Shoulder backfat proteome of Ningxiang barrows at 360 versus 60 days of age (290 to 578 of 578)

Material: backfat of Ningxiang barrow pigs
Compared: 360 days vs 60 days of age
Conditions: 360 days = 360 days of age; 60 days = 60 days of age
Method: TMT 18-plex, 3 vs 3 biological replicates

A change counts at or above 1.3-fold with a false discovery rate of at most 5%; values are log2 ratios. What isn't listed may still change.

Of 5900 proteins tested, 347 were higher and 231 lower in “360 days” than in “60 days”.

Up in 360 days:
PLA1A – Uncharacterized protein: +0.6, 3/3 agree
A0A8D0J345 – Uncharacterized protein: +0.6, 3/3 agree
TLN2 – Talin 2: +0.6, 3/3 agree
A0A8D1DBL2 – Serpin B10: +0.6, 3/3 agree
CD59 – CD59 glycoprotein: +0.6, 3/3 agree
A0A8D0NGJ4 – Rhodanese domain-containing protein: +0.6, 3/3 agree
IGFBP6 – Thyroglobulin type-1 domain-containing protein: +0.6, 3/3 agree
A0A8D1Z5K7 – ADP-ribosyl cyclase/cyclic ADP-ribose hydrolase: +0.6, 3/3 agree
GMFG – Glia maturation factor: +0.6, 3/3 agree
CIAO1 – Cytosolic iron-sulfur assembly component 1: +0.6, 3/3 agree
LOC110259958 – Hemoglobin subunit alpha-like: +0.6, 3/3 agree
APOD – Apolipoprotein D: +0.6, 3/3 agree
GPNMB – PKD domain-containing protein: +0.6, 3/3 agree
FBLN5 – Fibulin 5: +0.6, 3/3 agree
LOC100525350 – Polyprenol reductase: +0.6, 3/3 agree
MXRA7 – Bifunctional arginine demethylase and lysyl-hydroxylase JMJD6: +0.6, 3/3 agree
CYP2S1 – Cytochrome P450: +0.6, 3/3 agree
CALM2 – Calmodulin 1: +0.6, 3/3 agree
A0A8D0TQI9 – Uncharacterized protein: +0.6, 3/3 agree
A0A8D0JQD6 – Uncharacterized protein: +0.6, 3/3 agree
ALDH7A1 – Aldehyde dehydrogenase 7 family member A1: +0.6, 3/3 agree
FERMT2 – Fermitin family member 2: +0.6, 2/2 agree
FBLN1 – Fibulin-1: +0.6, 3/3 agree
A0A8D1ILY2 – Ankyrin-1: +0.6, 3/3 agree
A0A8D0MV89 – NADH-cytochrome b5 reductase: +0.6, 3/3 agree
RRAS – RAS related: +0.6, 3/3 agree
A0A4X1THY8 – Glutathione transferase: +0.6, 3/3 agree
GNB1 – Guanine nucleotide binding protein (G protein), beta polypeptide 1: +0.6, 3/3 agree
PLP2 – MARVEL domain-containing protein: +0.6, 3/3 agree
LIN7A – Protein lin-7 homolog: +0.6, 3/3 agree
APOC3 – Apolipoprotein C-III: +0.6, 3/3 agree
BCAM – Basal cell adhesion molecule (Lutheran blood group): +0.6, 3/3 agree
ACSL4 – Acyl-CoA synthetase long chain family member 4: +0.6, 3/3 agree
A0A480J4N5 – Dihydropyrimidinase-related protein 3: +0.6, 3/3 agree
HRAS – HRas proto-oncogene, GTPase: +0.6, 3/3 agree
A0A8D0INF3 – Uncharacterized protein: +0.6, 3/3 agree
A0A8D0PK91 – Inactive ubiquitin thioesterase FAM105A: +0.6, 2/2 agree
A0A8D1BTP0 – BZIP domain-containing protein: +0.6, 2/2 agree
A0A8D1DF51 – V-SNARE coiled-coil homology domain-containing protein: +0.6, 3/3 agree
A0A8D1CJM3 – Lumican: +0.6, 3/3 agree
AMBP – Protein AMBP: +0.6, 3/3 agree
A0A8D1C825 – Interleukin-3 receptor subunit alpha: +0.6, 3/3 agree
A0A8D0LXW0 – Uncharacterized protein: +0.6, 3/3 agree
A0A480TCL8 – Alpha-1-acid glycoprotein: +0.6, 3/3 agree
A0A8D0XB47 – Tenascin-X: +0.6, 3/3 agree
PEBP1 – Uncharacterized protein: +0.6, 3/3 agree
CRIP2 – Cysteine-rich protein 2: +0.6, 3/3 agree
A0A8D0N4K9 – Laminin subunit beta-1: +0.6, 3/3 agree
AQP7 – Aquaporin 7: +0.6, 3/3 agree
CLIC2 – Chloride intracellular channel protein: +0.6, 3/3 agree
ICAM1 – Uncharacterized protein: +0.6, 3/3 agree
ARL8A – ADP ribosylation factor like GTPase 8A: +0.6, 3/3 agree
A0A8D0LWB1 – Uncharacterized protein: +0.6, 3/3 agree
A0A8D0NWR0 – CD151 molecule (Raph blood group): +0.6, 3/3 agree
A0A4X1T3F5 – Microtubule associated protein 1 light chain 3 alpha: +0.6, 3/3 agree
A0A4X1TK66 – Serine incorporator 1: +0.6, 3/3 agree
STX16 – Syntaxin 16: +0.6, 3/3 agree
A0A4X1TRF8 – Endonuclease domain-containing 1 protein: +0.6, 3/3 agree
TMOD2 – Uncharacterized protein: +0.5, 3/3 agree
A0A8D1ME23 – Uncharacterized protein: +0.5, 3/3 agree
A0A4X1TNJ3 – Parvin alpha: +0.5, 3/3 agree
EFNA5 – EPH-related receptor tyrosine kinase ligand 7: +0.5, 3/3 agree
NUDT14 – Nudix hydrolase domain-containing protein: +0.5, 3/3 agree
DDAH1 – Dimethylarginine dimethylaminohydrolase 1: +0.5, 3/3 agree
DSTN – Destrin: +0.5, 3/3 agree
Q95319 – Beta-actin, cytoplasmic: +0.5, 2/2 agree
CD63 – Uncharacterized protein: +0.5, 3/3 agree
A0A8D0PNV5 – CD58 molecule: +0.5, 3/3 agree
GNB4 – G protein subunit beta 4: +0.5, 3/3 agree
RALA – Small monomeric GTPase: +0.5, 3/3 agree
LGALS1 – Galectin: +0.5, 3/3 agree
PLIN2 – Perilipin-2: +0.5, 3/3 agree
A0A8D1PXD5 – Anthrax toxin receptor: +0.5, 3/3 agree
LIMS1 – LIM and senescent cell antigen-like-containing domain protein: +0.5, 3/3 agree
CYP4V2 – Cytochrome P450, family 4, subfamily v, polypeptide 2: +0.5, 2/2 agree
A0A4X1T6T0 – Protein 4.1: +0.5, 3/3 agree
A0A8D0TTS1 – Selenoprotein W: +0.5, 3/3 agree
RSU1 – Ras suppressor protein 1: +0.5, 3/3 agree
A0A4X1W2W8 – Basement membrane-specific heparan sulfate proteoglycan core protein: +0.5, 3/3 agree
OGN – Mimecan: +0.5, 3/3 agree
PLEK – Pleckstrin: +0.5, 3/3 agree
A0A8D1QCU4 – Uncharacterized protein: +0.5, 3/3 agree
RAP1A – Uncharacterized protein: +0.5, 3/3 agree
SEPTIN7 – Septin: +0.5, 2/2 agree
A0A4X1UHW6 – Ectonucleoside triphosphate diphosphohydrolase 1: +0.5, 3/3 agree
KDSR – 3-ketodihydrosphingosine reductase: +0.5, 3/3 agree
SLC4A1 – Solute carrier family 4 member 1 (Diego blood group): +0.5, 3/3 agree
DUSP3 – Dual specificity protein phosphatase: +0.5, 3/3 agree
TINAGL1 – Tubulointerstitial nephritis antigen like 1: +0.5, 3/3 agree
VIM – Vimentin: +0.5, 3/3 agree
MYOF – Myoferlin: +0.5, 3/3 agree
TM4SF1 – Transmembrane 4 L six family member 1: +0.5, 2/2 agree
A0A480W6C8 – Collagen alpha-2(VI) chain isoform 2C2: +0.5, 3/3 agree
VAMP3 – Vesicle associated membrane protein 3: +0.5, 3/3 agree
GMFB – Uncharacterized protein: +0.5, 3/3 agree
CIDEC – Cell death inducing DFFA like effector c: +0.5, 3/3 agree
NRAS – GTPase NRas: +0.5, 3/3 agree
CSRP1 – Cysteine and glycine-rich protein 1: +0.5, 3/3 agree
GNB2 – Uncharacterized protein: +0.5, 3/3 agree
TIMP2 – TIMP metallopeptidase inhibitor 2: +0.5, 3/3 agree
ILKAP – ILK associated serine/threonine phosphatase: +0.5, 3/3 agree
A0A4X1T4K3 – C-X-C motif chemokine: +0.5, 2/2 agree
CNN2 – Calponin: +0.5, 3/3 agree
PLAT – Plasminogen activator: +0.5, 3/3 agree
A0A480JGW8 – Guanylate cyclase: +0.5, 3/3 agree
A0A8D0WJ06 – Adducin 2: +0.5, 3/3 agree
A0A480MW82 – Laminin subunit alpha-5: +0.5, 3/3 agree
GNAQ – Guanine nucleotide-binding protein G(q) subunit alpha: +0.5, 3/3 agree
A0A8D0T591 – Protein 4.1: +0.5, 3/3 agree
FBLN2 – Fibulin-2: +0.5, 3/3 agree
A0A8D1KBP6 – Allograft inflammatory factor 1-like EF-hand domain-containing protein: +0.5, 3/3 agree
ARRB1 – Arrestin beta 1: +0.5, 3/3 agree
ADD1 – Aldolase_II domain-containing protein: +0.5, 3/3 agree
A0A8D1V199 – Palmdelphin: +0.5, 3/3 agree
CRISPLD2 – Uncharacterized protein: +0.5, 3/3 agree
A0A4X1TH94 – 1-acylglycerol-3-phosphate O-acyltransferase ABHD5: +0.5, 3/3 agree
PALM – Paralemmin-1: +0.5, 3/3 agree
CDH13 – Uncharacterized protein: +0.5, 3/3 agree
CHMP6 – Uncharacterized protein: +0.5, 3/3 agree
A0A480ZHW3 – Uncharacterized protein isoform X1: +0.5, 3/3 agree
YES1 – Tyrosine-protein kinase: +0.5, 3/3 agree
LOC110259328 – Docosahexaenoic acid omega-hydroxylase CYP4F3-like: +0.5, 3/3 agree
HSPB6 – Heat shock protein family B (small) member 6: +0.5, 3/3 agree
ILK – 59 kDa serine/threonine-protein kinase: +0.5, 3/3 agree
IL6ST – Interleukin 6 signal transducer: +0.5, 2/2 agree
A0A8D0YI24 – Heat shock protein beta-1: +0.5, 3/3 agree
A0A480QX91 – Collagen alpha-1(VI) chain: +0.5, 3/3 agree
A0A8D1KGQ4 – Platelet glycoprotein 4: +0.5, 3/3 agree
A0A8D0I9C0 – Uncharacterized protein: +0.5, 3/3 agree
SCIN – Adseverin: +0.5, 3/3 agree
ALOX5 – Arachidonate 5-lipoxygenase: +0.5, 3/3 agree
A0A4X1TX07 – CD99 molecule (Xg blood group): +0.5, 3/3 agree
SERPINE2 – Serpin family E member 2: +0.5, 3/3 agree
PPP4C – Serine/threonine-protein phosphatase: +0.4, 3/3 agree
PHLDA3 – PH domain-containing protein: +0.4, 3/3 agree
AGPAT2 – 1-acyl-sn-glycerol-3-phosphate acyltransferase: +0.4, 3/3 agree
DPYSL2 – Dihydropyrimidinase like 2: +0.4, 3/3 agree
STK38L – non-specific serine/threonine protein kinase: +0.4, 3/3 agree
A0A8D1WEI1 – Hemoglobin subunit zeta: +0.4, 2/2 agree
RILPL2 – Uncharacterized protein: +0.4, 3/3 agree
SYDE1 – Rho GTPase-activating protein SYDE1: +0.4, 2/2 agree
S100A11 – Protein S100: +0.4, 3/3 agree
THA1 – Aromatic amino acid beta-eliminating lyase/threonine aldolase domain-containing protein: +0.4, 2/2 agree
A0A480IQK1 – 1-phosphatidylinositol 4-kinase: +0.4, 3/3 agree
A0A4X1UC52 – MARVEL domain-containing protein: +0.4, 3/3 agree
GSN – Actin-depolymerizing factor: +0.4, 3/3 agree
ANXA1 – Annexin A1: +0.4, 3/3 agree
A0A4X1TSG0 – Papilin: +0.4, 3/3 agree
MTURN – Maturin: +0.4, 3/3 agree
TPD52 – Tumor protein D52: +0.4, 3/3 agree
ASAP3 – Arf-GAP with SH3 domain, ANK repeat and PH domain-containing protein 3: +0.4, 3/3 agree
COL4A2 – Collagen type IV alpha 2 chain: +0.4, 3/3 agree
A0A173G6H5 – Septin: +0.4, 3/3 agree
SH3GLB1 – Endophilin-B1: +0.4, 3/3 agree
A0A8D1YG11 – Cell adhesion molecule 1: +0.4, 3/3 agree
ACTB – Actin, cytoplasmic 1: +0.4, 3/3 agree
MYH10 – Myosin heavy chain 10: +0.4, 3/3 agree
TAGLN2 – Transgelin: +0.4, 3/3 agree
CMTM7 – CKLF like MARVEL transmembrane domain containing 7: +0.4, 2/2 agree
BPGM – Phosphoglycerate mutase: +0.4, 3/3 agree
A0A8D0J137 – Uncharacterized protein: +0.4, 3/3 agree
A0A480F641 – Cysteine-rich protein 1: +0.4, 3/3 agree
FN1 – Fibronectin 1: +0.4, 3/3 agree
A0A8D0PTD8 – HSac2 domain-containing protein: +0.4, 3/3 agree
ATP2B4 – ATPase plasma membrane Ca2+ transporting 4: +0.4, 3/3 agree
F13A1 – Coagulation factor XIII A chain: +0.4, 3/3 agree
MRAS – Uncharacterized protein: +0.4, 3/3 agree
ASRGL1 – Asparaginase-like protein 1: +0.4, 3/3 agree
A0A480VRY6 – Synemin isoform A: +0.4, 3/3 agree
DUSP12 – Protein-tyrosine-phosphatase: +0.4, 3/3 agree
MOB2 – Uncharacterized protein: +0.4, 3/3 agree
ATP9A – Phospholipid-transporting ATPase: +0.4, 3/3 agree
MTR – 5-methyltetrahydrofolate-homocysteine methyltransferase: +0.4, 3/3 agree
DNASE1L1 – Deoxyribonuclease: +0.4, 3/3 agree
ADD3 – Adducin 3: +0.4, 3/3 agree
GNAI3 – G protein subunit alpha i3: +0.4, 3/3 agree
FLNB – Filamin B: +0.4, 3/3 agree
HYAL2 – Hyaluronidase 2: +0.4, 3/3 agree
STX4 – Syntaxin 4: +0.4, 3/3 agree
MYL12A – Myosin regulatory light chain 12A isoform 2: +0.4, 3/3 agree
A0A4X1SEW9 – Alpha-1,4 glucan phosphorylase: +0.4, 3/3 agree
DYNLRB1 – Dynein light chain roadblock-type 1: +0.4, 3/3 agree
RNF170 – E3 ubiquitin-protein ligase RNF170: +0.4, 3/3 agree
STX7 – t-SNARE coiled-coil homology domain-containing protein: +0.4, 3/3 agree
ITGA9 – Integrin_alpha2 domain-containing protein: +0.4, 2/2 agree
A0A4X1TQ86 – PSI domain-containing protein: +0.4, 3/3 agree
RAC3 – Rac family small GTPase 3: +0.4, 2/2 agree
GNA13 – G protein subunit alpha 13: +0.4, 3/3 agree
MSRB3 – L-methionine (R)-S-oxide reductase: +0.4, 3/3 agree
A0A8D1MGB1 – Glutathione peroxidase: +0.4, 3/3 agree
PLIN1 – Perilipin: +0.4, 3/3 agree
CAB39 – Uncharacterized protein: +0.4, 3/3 agree
BLVRB – NAD(P)-bd_dom domain-containing protein: +0.4, 3/3 agree
GNAI2 – G protein subunit alpha i2: +0.4, 3/3 agree
PGM2 – Phosphoglucomutase 2: +0.4, 3/3 agree
RHOG – Ras homolog family member G: +0.4, 3/3 agree
A0A8D0LEL4 – Uncharacterized protein: +0.4, 3/3 agree
A0A4X1UBE2 – Lysophosphatidylcholine acyltransferase 2: +0.4, 3/3 agree
A0A8D0UNL3 – Amyloid beta precursor like protein 2: +0.4, 3/3 agree
HTATIP2 – Protein HTATIP2: +0.4, 3/3 agree
COMMD10 – COMM domain containing 10: +0.4, 3/3 agree
NPL – N-acetylneuraminate lyase: +0.4, 3/3 agree

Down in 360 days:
PHB2 – Prohibitin: -0.5, 3/3 agree
SPARC – SPARC: -0.5, 3/3 agree
ALDH18A1 – Delta-1-pyrroline-5-carboxylate synthase: -0.5, 3/3 agree
A0A8D0UEH5 – Transducin beta like 2: -0.5, 3/3 agree
SELRC1 – Uncharacterized protein: -0.5, 3/3 agree
OXLD1 – Oxidoreductase like domain containing 1: -0.5, 3/3 agree
A0A8D0MQT0 – NADH dehydrogenase [ubiquinone] 1 alpha subcomplex subunit 6: -0.5, 2/2 agree
ISLR – Immunoglobulin superfamily containing leucine rich repeat: -0.5, 3/3 agree
RPL31 – Large ribosomal subunit protein eL31: -0.5, 3/3 agree
SUCLG2 – Succinate--CoA ligase: -0.5, 3/3 agree
LOC100523624 – Methylmalonic aciduria type A protein, mitochondrial: -0.5, 3/3 agree
GPX8 – Glutathione peroxidase: -0.4, 3/3 agree
NT5DC2 – 5'-nucleotidase domain containing 2: -0.4, 3/3 agree
A0A8D1V666 – Methenyltetrahydrofolate cyclohydrolase: -0.4, 3/3 agree
MRPL41 – Mitochondrial ribosomal protein L41: -0.4, 3/3 agree
ACSL1 – Acyl-CoA synthetase long chain family member 1: -0.4, 3/3 agree
A0A8D0MV31 – methylcrotonoyl-CoA carboxylase: -0.4, 3/3 agree
TEX264 – Testis expressed 264, ER-phagy receptor: -0.4, 2/2 agree
A0A8D0LFE2 – Uncharacterized protein: -0.4, 3/3 agree
MRPS15 – Mitochondrial ribosomal protein S15: -0.4, 3/3 agree
DLAT – Acetyltransferase component of pyruvate dehydrogenase complex: -0.4, 3/3 agree
DDHD2 – DDHD domain containing 2: -0.4, 3/3 agree
MRPL43 – 39S ribosomal protein L43, mitochondrial isoform X2: -0.4, 3/3 agree
A0A480VQH5 – Pyruvate dehydrogenase E1 component subunit alpha: -0.4, 3/3 agree
FEN1 – Flap endonuclease 1: -0.4, 3/3 agree
RIG-I – RNA helicase: -0.4, 3/3 agree
RMDN2 – Regulator of microtubule dynamics 2: -0.4, 2/2 agree
AMH – Muellerian-inhibiting factor: -0.4, 3/3 agree
A0A8D0Q286 – Intraflagellar transport protein 27 homolog: -0.4, 3/3 agree
P3H4 – Uncharacterized protein: -0.4, 3/3 agree
SMIM12 – Small integral membrane protein 12: -0.4, 3/3 agree
LPCAT3 – Uncharacterized protein: -0.4, 3/3 agree
ACP6 – Acid phosphatase 6, lysophosphatidic: -0.4, 3/3 agree
TDRKH – 39S ribosomal protein L9, mitochondrial: -0.4, 3/3 agree
F1SMZ7 – 60 kDa chaperonin: -0.4, 3/3 agree
SLC25A6 – ADP/ATP translocase: -0.4, 3/3 agree
MIEF1 – Mitochondrial dynamics protein MID51 isoform X1: -0.4, 3/3 agree
A0A480X966 – Thioredoxin, mitochondrial isoform X1: -0.4, 3/3 agree
MVD – Mevalonate diphosphate decarboxylase: -0.4, 3/3 agree
SPATS2L – Uncharacterized protein: -0.4, 3/3 agree
A0A8D0UGW4 – NADH dehydrogenase [ubiquinone] 1 alpha subcomplex subunit 9, mitochondrial: -0.4, 3/3 agree
MRPL12 – Uncharacterized protein: -0.4, 3/3 agree
A0A480I449 – 3-keto-steroid reductase: -0.4, 3/3 agree
MPC1 – Mitochondrial pyruvate carrier: -0.4, 3/3 agree
LRPPRC – Leucine rich pentatricopeptide repeat containing: -0.4, 3/3 agree
HMGCL – Hydroxymethylglutaryl-CoA lyase: -0.4, 3/3 agree
C1GALT1 – N-acetylgalactosaminide beta-1,3-galactosyltransferase: -0.4, 3/3 agree
GK – Glycerol kinase: -0.4, 3/3 agree
SNUPN – RNA U transporter 1: -0.4, 2/2 agree
A0A8D1LXD0 – Protein phosphatase 2 scaffold subunit Abeta: -0.4, 3/3 agree
GLG1 – Golgi glycoprotein 1: -0.4, 3/3 agree
DCAF8 – DDB1 and CUL4 associated factor 8: -0.4, 3/3 agree
TMED7 – GOLD domain-containing protein: -0.4, 3/3 agree
MLXIPL – MLX interacting protein like: -0.4, 3/3 agree
SLC25A13 – Solute carrier family 25 member 13: -0.4, 3/3 agree
SSR4 – Translocon-associated protein subunit delta: -0.4, 3/3 agree
MCEE – Methylmalonyl-CoA epimerase: -0.4, 3/3 agree
IMMT – MICOS complex subunit MIC60: -0.4, 3/3 agree
A0A8D1PHA0 – Large ribosomal subunit protein eL19: -0.4, 3/3 agree
ETFB – Electron transfer flavoprotein subunit beta: -0.4, 3/3 agree
A0A8D1EE01 – Isovaleryl-CoA dehydrogenase, mitochondrial: -0.4, 3/3 agree
A0A480YH90 – Translation initiation factor eIF-2B subunit delta isoform 2: -0.4, 3/3 agree
A0A8D1T891 – Ribonucleoside-diphosphate reductase: -0.4, 3/3 agree
IKBIP – IKBKB interacting protein: -0.4, 3/3 agree
MDH1 – Malate dehydrogenase: -0.4, 3/3 agree
SORL1 – Low-density lipoprotein receptor relative with 11 ligand-binding repeats: -0.4, 3/3 agree
PDHB – Pyruvate dehydrogenase E1 component subunit beta: -0.4, 3/3 agree
MRPL23 – 39S ribosomal protein L23, mitochondrial: -0.4, 3/3 agree
SSR3 – Signal sequence receptor subunit gamma: -0.4, 3/3 agree
A0A480JW12 – Trifunctional purine biosynthetic protein adenosine-3: -0.4, 3/3 agree
THOC5 – THO complex 5: -0.4, 3/3 agree
MRPS21 – 28S ribosomal protein S21, mitochondrial: -0.4, 3/3 agree
TM9SF2 – Transmembrane 9 superfamily member: -0.4, 3/3 agree
A0A8D0M3U9 – Uncharacterized protein: -0.4, 3/3 agree
A0A4X1T3C0 – Small ribosomal subunit protein uS17m: -0.4, 3/3 agree
A0A8D0LPP9 – Uncharacterized protein: -0.4, 3/3 agree
A0A480P340 – Isocitrate dehydrogenase: -0.4, 3/3 agree
A0A8D0U721 – Protein disulfide-isomerase: -0.4, 3/3 agree
A0A8D0HS21 – Uncharacterized protein: -0.4, 3/3 agree
A0A8D0R159 – Zinc finger CCCH domain-containing protein 4: -0.4, 3/3 agree
TPK1 – Thiamin pyrophosphokinase 1: -0.4, 3/3 agree
TMEM91 – Branched chain keto acid dehydrogenase E1 subunit alpha: -0.4, 3/3 agree
BPHL – Uncharacterized protein: -0.4, 3/3 agree
A0A8D0LKT0 – Uncharacterized protein: -0.4, 3/3 agree
TM9SF4 – Transmembrane 9 superfamily member 4: -0.4, 3/3 agree
LOC595122 – Histone H1.3-like protein: -0.4, 3/3 agree
GOLIM4 – Golgi integral membrane protein 4: -0.4, 3/3 agree